PE 20:1_18:2

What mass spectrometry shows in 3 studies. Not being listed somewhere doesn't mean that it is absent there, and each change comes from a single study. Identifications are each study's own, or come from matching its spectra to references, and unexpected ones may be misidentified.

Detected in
- white adipose tissue (Mus musculus): 2 studies
- aerial parts (Arabidopsis thaliana): 1 study
- shoot (Arabidopsis thaliana): 1 study
- skeletal muscle (Danio rerio): 1 study
- brown adipose tissue (Mus musculus): 1 study
- ear skin (Mus musculus): 1 study
- liver (Mus musculus): 1 study
- small intestine (Mus musculus): 1 study
- aerial parts (Oryza sativa): 1 study
- aerial parts (Solanum melongena): 1 study